**MGAL_10B081460 (Integrin beta), Mytilus galloprovincialis [A0A8B6DS00]**

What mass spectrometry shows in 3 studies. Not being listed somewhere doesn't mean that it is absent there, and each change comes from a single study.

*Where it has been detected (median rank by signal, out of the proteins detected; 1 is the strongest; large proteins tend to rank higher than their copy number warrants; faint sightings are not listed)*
- gill	no. 380 of 3600 (1 study)
- oocytes	no. 650 of 2700 (1 study)
- hemocytes	no. 560 of 1100 (1 study)